Plasmodium falciparum PF3D7_1134600 (Zinc finger protein, putative)

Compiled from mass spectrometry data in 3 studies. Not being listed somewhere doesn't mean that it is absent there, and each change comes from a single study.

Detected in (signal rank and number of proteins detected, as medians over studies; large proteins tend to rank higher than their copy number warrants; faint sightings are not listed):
gametocytes: #930 of 4300 (1 study)
cultured cells: #2600 of 3800 (2 studies, 2400 to 2800)
asexual blood stage (Plasmodium falciparum with Homo sapiens): #3600 of 5900 (1 study)

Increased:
Plasmodium falciparum parasites in cultured human red blood cells, whole cell lysate; GID1 knockout vs wild type: 1.5× (n=5)
Plasmodium falciparum parasites in cultured human red blood cells, whole cell lysate; GID2 knockout vs wild type: 2.2× (n=5)